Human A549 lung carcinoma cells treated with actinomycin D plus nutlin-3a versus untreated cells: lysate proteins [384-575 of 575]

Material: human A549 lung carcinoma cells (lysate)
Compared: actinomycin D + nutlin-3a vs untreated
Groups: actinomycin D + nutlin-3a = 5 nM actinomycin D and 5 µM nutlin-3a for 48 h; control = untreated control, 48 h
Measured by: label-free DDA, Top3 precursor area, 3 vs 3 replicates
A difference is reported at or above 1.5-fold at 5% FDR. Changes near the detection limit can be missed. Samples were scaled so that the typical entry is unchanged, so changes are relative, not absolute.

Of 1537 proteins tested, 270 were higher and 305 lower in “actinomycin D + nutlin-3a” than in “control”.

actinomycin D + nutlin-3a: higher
C11orf54, Ester hydrolase C11orf54	1.9×, 3/3 agree, q=0.03
AIFM2, Ferroptosis suppressor protein 1	1.9×, 3/3 agree, q=0.04
EIF4A2, Eukaryotic initiation factor 4A-II	1.9×, 3/3 agree, q=0.05
EHD1, EH domain-containing protein 1	1.9×, 3/3 agree, q=0.008
S100A10, Protein S100-A10	1.9×, 3/3 agree, q=0.005
DPP7, Dipeptidyl peptidase 2	1.9×, 3/3 agree, q=0.02
AHCY, Adenosylhomocysteinase	1.9×, 3/3 agree, q=0.006
VDAC1, Non-selective voltage-gated ion channel VDAC1	1.9×, 3/3 agree, q=0.01
DDX46, Probable ATP-dependent RNA helicase DDX46	1.9×, 3/3 agree, q=0.03
PCNA, Proliferating cell nuclear antigen	1.8×, 3/3 agree, q=0.01
FN1, Fibronectin	1.8×, 3/3 agree, q=0.02
RBM12, RNA-binding protein 12	1.8×, 3/3 agree, q=0.03
GFUS, GDP-L-fucose synthase	1.8×, 3/3 agree, q=0.04
DPP3, Dipeptidyl peptidase 3	1.8×, 3/3 agree, q=0.01
VPS26A, Vacuolar protein sorting-associated protein 26A	1.8×, 3/3 agree, q=0.02
EIF2AK2, Interferon-induced, double-stranded RNA-activated protein kinase	1.8×, 3/3 agree, q=0.04
QDPR, Dihydropteridine reductase	1.8×, 3/3 agree, q=0.02
PPP2R2A, Serine/threonine-protein phosphatase 2A 55 kDa regulatory subunit B alpha isoform	1.8×, 3/3 agree, q=0.03
ARCN1, Coatomer subunit delta	1.8×, 3/3 agree, q=0.02
PRMT5, Protein arginine N-methyltransferase 5	1.8×, 3/3 agree, q=0.02
GOT2, Aspartate aminotransferase, mitochondrial	1.8×, 3/3 agree, q=0.01
C11orf68, UPF0696 protein C11orf68	1.8×, 3/3 agree, q=0.03
RAB7A, Ras-related protein Rab-7a	1.8×, 3/3 agree, q=0.01
VAT1, Synaptic vesicle membrane protein VAT-1 homolog	1.8×, 3/3 agree, q=0.01
EIF2S3, Eukaryotic translation initiation factor 2 subunit 3	1.8×, 3/3 agree, q=0.03
TMX1, Thioredoxin-related transmembrane protein 1	1.8×, 3/3 agree, q=0.01
NUDT5, ADP-sugar pyrophosphatase	1.8×, 3/3 agree, q=0.03
ACAT1, Acetyl-CoA acetyltransferase, mitochondrial	1.8×, 3/3 agree, q=0.01
TKT, Transketolase	1.8×, 3/3 agree, q=0.01
PTRH2, Peptidyl-tRNA hydrolase 2, mitochondrial	1.7×, 3/3 agree, q=0.04
COPA, Coatomer subunit alpha	1.7×, 3/3 agree, q=0.02
ENO2, Gamma-enolase	1.7×, 3/3 agree, q=0.04
COPB1, Coatomer subunit beta	1.7×, 3/3 agree, q=0.02
ACSL3, Fatty acid CoA ligase Acsl3	1.7×, 3/3 agree, q=0.05
IRGQ, Immunity-related GTPase family Q protein	1.7×, 3/3 agree, q=0.005
POLR1C, DNA-directed RNA polymerases I and III subunit RPAC1	1.7×, 3/3 agree, q=0.05
ALDH2, Aldehyde dehydrogenase, mitochondrial	1.7×, 3/3 agree, q=0.01
SDHA, Succinate dehydrogenase [ubiquinone] flavoprotein subunit, mitochondrial	1.7×, 3/3 agree, q=0.04
NARS1, Asparagine--tRNA ligase, cytoplasmic	1.7×, 3/3 agree, q=0.006
PA2G4, Proliferation-associated protein 2G4	1.7×, 3/3 agree, q=0.005
PDLIM1, PDZ and LIM domain protein 1	1.7×, 3/3 agree, q=0.05
IARS1, Isoleucine--tRNA ligase, cytoplasmic	1.7×, 3/3 agree, q=0.04
PSAT1, Phosphoserine aminotransferase	1.7×, 3/3 agree, q=0.02
ITPA, Inosine triphosphate pyrophosphatase	1.7×, 3/3 agree, q=0.03
COPB2, Coatomer subunit beta'	1.7×, 3/3 agree, q=0.02
PPM1A, Protein phosphatase 1A	1.7×, 3/3 agree, q=0.03
HSPA1B, Heat shock 70 kDa protein 1B	1.7×, 3/3 agree, q=0.02
HYOU1, Hypoxia up-regulated protein 1	1.7×, 3/3 agree, q=0.02
ATP6V1B2, V-type proton ATPase subunit B, brain isoform	1.6×, 3/3 agree, q=0.03
SCRIB, Protein scribble homolog	1.6×, 3/3 agree, q=0.02
GDI1, Rab GDP dissociation inhibitor alpha	1.6×, 3/3 agree, q=0.03
ARL8B, ADP-ribosylation factor-like protein 8B	1.6×, 3/3 agree, q=0.04
PCYT1A, Choline-phosphate cytidylyltransferase A	1.6×, 3/3 agree, q=0.04
FARSB, Phenylalanine--tRNA ligase beta subunit	1.6×, 3/3 agree, q=0.01
NPEPPS, Puromycin-sensitive aminopeptidase	1.6×, 3/3 agree, q=0.01
UBE2M, NEDD8-conjugating enzyme Ubc12	1.6×, 3/3 agree, q=0.02
WDR77, Methylosome protein WDR77	1.6×, 3/3 agree, q=0.02
GAA, Lysosomal alpha-glucosidase	1.6×, 3/3 agree, q=0.05
IGF2BP1, Insulin-like growth factor 2 mRNA-binding protein 1	1.6×, 3/3 agree, q=0.04
NAGK, N-acetyl-D-glucosamine kinase	1.6×, 3/3 agree, q=0.02
PRMT1, Protein arginine N-methyltransferase 1	1.6×, 3/3 agree, q=0.03
PPP1CB, Serine/threonine-protein phosphatase PP1-beta catalytic subunit	1.6×, 3/3 agree, q=0.04
PRDX1, Peroxiredoxin-1	1.6×, 3/3 agree, q=0.01
MDH2, Malate dehydrogenase, mitochondrial	1.6×, 3/3 agree, q=0.02
UGDH, UDP-glucose 6-dehydrogenase	1.6×, 3/3 agree, q=0.04
HADHB, Trifunctional enzyme subunit beta, mitochondrial	1.6×, 3/3 agree, q=0.02
QARS1, Glutamine--tRNA ligase	1.6×, 3/3 agree, q=0.04
DDOST, Dolichyl-diphosphooligosaccharide--protein glycosyltransferase 48 kDa subunit	1.5×, 3/3 agree, q=0.05
CHORDC1, Cysteine and histidine-rich domain-containing protein 1	1.5×, 3/3 agree, q=0.02
CSRP1, Cysteine and glycine-rich protein 1	1.5×, 3/3 agree, q=0.02
HNRNPU, Heterogeneous nuclear ribonucleoprotein U	1.5×, 3/3 agree, q=0.04
GSR, Glutathione reductase, mitochondrial	1.5×, 3/3 agree, q=0.02
FLNA, Filamin-A	1.5×, 3/3 agree, q=0.04
HSPA4, Heat shock 70 kDa protein 4	1.5×, 3/3 agree, q=0.02
EPB41L1, Band 4.1-like protein 1	1.5×, 3/3 agree, q=0.02
UGP2, UTP--glucose-1-phosphate uridylyltransferase	1.5×, 3/3 agree, q=0.02
EEF2, Elongation factor 2	1.5×, 3/3 agree, q=0.02
ROCK2, Rho-associated protein kinase 2	1.5×, 3/3 agree, q=0.04
GAPDH, Glyceraldehyde-3-phosphate dehydrogenase	1.5×, 3/3 agree, q=0.05

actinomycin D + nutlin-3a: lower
RBBP7, Histone-binding protein RBBP7	1.9×, 3/3 agree, q=0.008
NPC2, NPC intracellular cholesterol transporter 2	1.9×, 3/3 agree, q=0.005
DKK1, Dickkopf-related protein 1	1.9×, 3/3 agree, q=0.01
RPS12, Small ribosomal subunit protein eS12	1.9×, 3/3 agree, q=0.005
SPTBN1, Spectrin beta chain, non-erythrocytic 1	1.9×, 3/3 agree, q=0.004
EIF5A, Eukaryotic translation initiation factor 5A-1	1.9×, 3/3 agree, q=0.008
SRSF3, Serine/arginine-rich splicing factor 3	1.9×, 3/3 agree, q=0.01
SETD7, Histone-lysine N-methyltransferase SETD7	1.9×, 3/3 agree, q=0.02
RPN1, Dolichyl-diphosphooligosaccharide--protein glycosyltransferase subunit 1	1.9×, 3/3 agree, q=0.02
CCDC6, Coiled-coil domain-containing protein 6	1.9×, 3/3 agree, q=0.005
API5, Apoptosis inhibitor 5	1.9×, 3/3 agree, q=0.02
LASP1, LIM and SH3 domain protein 1	1.9×, 3/3 agree, q=0.02
RPL17, Large ribosomal subunit protein uL22	1.9×, 3/3 agree, q=0.009
CDC37, Hsp90 co-chaperone Cdc37	1.9×, 3/3 agree, q=0.03
HNRNPC, Heterogeneous nuclear ribonucleoproteins C1/C2	1.8×, 3/3 agree, q=0.009
SAP30BP, SAP30-binding protein	1.8×, 3/3 agree, q=0.009
SRSF1, Serine/arginine-rich splicing factor 1	1.8×, 3/3 agree, q=0.02
EGFR, Epidermal growth factor receptor	1.8×, 3/3 agree, q=0.008
TSSC4, U5 small nuclear ribonucleoprotein TSSC4	1.8×, 3/3 agree, q=0.04
RPL36, Large ribosomal subunit protein eL36	1.8×, 3/3 agree, q=0.004
RPS18, Small ribosomal subunit protein uS13	1.8×, 3/3 agree, q=0.01
ARL6IP4, ADP-ribosylation factor-like protein 6-interacting protein 4	1.8×, 3/3 agree, q=0.01
RHOA, Transforming protein RhoA	1.8×, 3/3 agree, q=0.006
EIF1AD, Probable RNA-binding protein EIF1AD	1.8×, 3/3 agree, q=0.02
KLC1, Kinesin light chain 1	1.8×, 3/3 agree, q=0.005
MRPS31, Small ribosomal subunit protein mS31	1.8×, 3/3 agree, q=0.01
RPL31, Large ribosomal subunit protein eL31	1.8×, 3/3 agree, q=0.004
RAD23B, UV excision repair protein RAD23 homolog B	1.8×, 3/3 agree, q=0.02
MAVS, Mitochondrial antiviral-signaling protein	1.8×, 3/3 agree, q=0.01
STOML2, Stomatin-like protein 2, mitochondrial	1.8×, 3/3 agree, q=0.02
ME1, NADP-dependent malic enzyme	1.8×, 3/3 agree, q=0.02
FKBP3, Peptidyl-prolyl cis-trans isomerase FKBP3	1.8×, 3/3 agree, q=0.009
WASF2, Actin-binding protein WASF2	1.8×, 3/3 agree, q=0.01
NUFIP2, FMR1-interacting protein NUFIP2	1.8×, 3/3 agree, q=0.01
SPTBN2, Spectrin beta chain, non-erythrocytic 2	1.8×, 3/3 agree, q=0.01
NACA, Nascent polypeptide-associated complex subunit alpha	1.8×, 3/3 agree, q=0.008
TXN, Thioredoxin	1.8×, 3/3 agree, q=0.04
DBN1, Drebrin	1.8×, 3/3 agree, q=0.02
YWHAQ, 14-3-3 protein theta	1.8×, 3/3 agree, q=0.03
XRCC1, DNA repair protein XRCC1	1.8×, 3/3 agree, q=0.01
PUM2, Pumilio homolog 2	1.8×, 3/3 agree, q=0.02
UBAP2L, Ubiquitin-associated protein 2-like	1.8×, 3/3 agree, q=0.02
HNRNPA1, Heterogeneous nuclear ribonucleoprotein A1	1.8×, 3/3 agree, q=0.01
EEF1D, Elongation factor 1-delta	1.8×, 3/3 agree, q=0.03
DENR, Density-regulated protein	1.8×, 3/3 agree, q=0.04
GCLC, Glutamate--cysteine ligase catalytic subunit	1.8×, 3/3 agree, q=0.02
LGALS1, Galectin-1	1.8×, 3/3 agree, q=0.008
TACC1, Transforming acidic coiled-coil-containing protein 1	1.8×, 3/3 agree, q=0.02
HNRNPA3, Heterogeneous nuclear ribonucleoprotein A3	1.8×, 3/3 agree, q=0.005
APP, Amyloid-beta precursor protein	1.7×, 3/3 agree, q=0.02
TCOF1, Treacle protein	1.7×, 3/3 agree, q=0.02
RPL14, Large ribosomal subunit protein eL14	1.7×, 3/3 agree, q=0.03
NCL, Nucleolin	1.7×, 3/3 agree, q=0.01
RBBP4, Histone-binding protein RBBP4	1.7×, 3/3 agree, q=0.01
CLU, Clusterin	1.7×, 3/3 agree, q=0.02
PHGDH, D-3-phosphoglycerate dehydrogenase	1.7×, 3/3 agree, q=0.01
RPL10A, Large ribosomal subunit protein uL1	1.7×, 3/3 agree, q=0.02
CKAP4, Cytoskeleton-associated protein 4	1.7×, 3/3 agree, q=0.004
SEPTIN9, Septin-9	1.7×, 3/3 agree, q=0.005
CTTN, Src substrate cortactin	1.7×, 3/3 agree, q=0.04
GRSF1, G-rich sequence factor 1	1.7×, 3/3 agree, q=0.01
NIN, Ninein	1.7×, 3/3 agree, q=0.03
WASHC2A, WASH complex subunit 2A	1.7×, 3/3 agree, q=0.04
TPR, Nucleoprotein TPR	1.7×, 3/3 agree, q=0.008
SRSF2, Serine/arginine-rich splicing factor 2	1.7×, 3/3 agree, q=0.04
RPS27A, Ubiquitin-ribosomal protein eS31 fusion protein	1.7×, 3/3 agree, q=0.05
HDGF, Hepatoma-derived growth factor	1.7×, 3/3 agree, q=0.02
IRF2BP2, Interferon regulatory factor 2-binding protein 2	1.7×, 3/3 agree, q=0.03
KPNB1, Importin subunit beta-1	1.7×, 3/3 agree, q=0.05
MET, Hepatocyte growth factor receptor	1.7×, 3/3 agree, q=0.02
PCNP, PEST proteolytic signal-containing nuclear protein	1.7×, 3/3 agree, q=0.04
LUC7L2, Putative RNA-binding protein Luc7-like 2	1.7×, 3/3 agree, q=0.03
CD44, CD44 antigen	1.7×, 3/3 agree, q=0.02
PGRMC1, Membrane-associated progesterone receptor component 1	1.6×, 3/3 agree, q=0.04
HNRNPD, Heterogeneous nuclear ribonucleoprotein D0	1.6×, 3/3 agree, q=0.006
ALYREF, THO complex subunit 4	1.6×, 3/3 agree, q=0.005
NUP62, Nuclear pore glycoprotein p62	1.6×, 3/3 agree, q=0.04
EPS15L1, Epidermal growth factor receptor substrate 15-like 1	1.6×, 3/3 agree, q=0.02
YAP1, Transcriptional coactivator YAP1	1.6×, 3/3 agree, q=0.05
GLG1, Golgi apparatus protein 1	1.6×, 3/3 agree, q=0.007
RPL10, Large ribosomal subunit protein uL16	1.6×, 3/3 agree, q=0.006
PRKCSH, Glucosidase 2 subunit beta	1.6×, 3/3 agree, q=0.04
RPS3A, Small ribosomal subunit protein eS1	1.6×, 3/3 agree, q=0.005
RPAP3, RNA polymerase II-associated protein 3	1.6×, 3/3 agree, q=0.05
POLR1G, DNA-directed RNA polymerase I subunit RPA34	1.6×, 3/3 agree, q=0.01
FUBP1, Far upstream element-binding protein 1	1.6×, 3/3 agree, q=0.02
AGFG1, Arf-GAP domain and FG repeat-containing protein 1	1.6×, 3/3 agree, q=0.02
RFC2, Replication factor C subunit 2	1.6×, 3/3 agree, q=0.04
MESD, LRP chaperone MESD	1.6×, 3/3 agree, q=0.01
HNRNPA2B1, Heterogeneous nuclear ribonucleoproteins A2/B1	1.6×, 3/3 agree, q=0.008
RPL19, Large ribosomal subunit protein eL19	1.6×, 3/3 agree, q=0.009
SNRNP70, U1 small nuclear ribonucleoprotein 70 kDa	1.6×, 3/3 agree, q=0.03
ENAH, Protein enabled homolog	1.6×, 3/3 agree, q=0.009
SF3B1, Splicing factor 3B subunit 1	1.6×, 3/3 agree, q=0.04
ASPH, Aspartyl/asparaginyl beta-hydroxylase	1.5×, 3/3 agree, q=0.02
TXNDC5, Thioredoxin domain-containing protein 5	1.5×, 3/3 agree, q=0.02
BCLAF1, Bcl-2-associated transcription factor 1	1.5×, 3/3 agree, q=0.03
HSPE1, 10 kDa heat shock protein, mitochondrial	1.5×, 3/3 agree, q=0.03
PPM1G, Protein phosphatase 1G	1.5×, 3/3 agree, q=0.02
SRXN1, Sulfiredoxin-1	1.5×, 3/3 agree, q=0.04
RBM10, RNA-binding protein 10	1.5×, 3/3 agree, q=0.04
CAPRIN1, Caprin-1	1.5×, 3/3 agree, q=0.04
RRBP1, Ribosome-binding protein 1	1.5×, 3/3 agree, q=0.01
RPL24, Large ribosomal subunit protein eL24	1.5×, 3/3 agree, q=0.02
RNF113A, E3 ubiquitin-protein ligase RNF113A	1.5×, 3/3 agree, q=0.04
SHTN1, Shootin-1	1.5×, 3/3 agree, q=0.02
AARS1, Alanine--tRNA ligase, cytoplasmic	1.5×, 3/3 agree, q=0.03
RPL8, Large ribosomal subunit protein uL2	1.5×, 3/3 agree, q=0.04
CBX3, Chromobox protein homolog 3	1.5×, 3/3 agree, q=0.02
CFL1, Cofilin-1	1.5×, 3/3 agree, q=0.01
STAM2, Signal transducing adapter molecule 2	1.5×, 3/3 agree, q=0.04
SSBP1, Single-stranded DNA-binding protein, mitochondrial	1.5×, 3/3 agree, q=0.02
UBQLN2, Ubiquilin-2	1.5×, 3/3 agree, q=0.04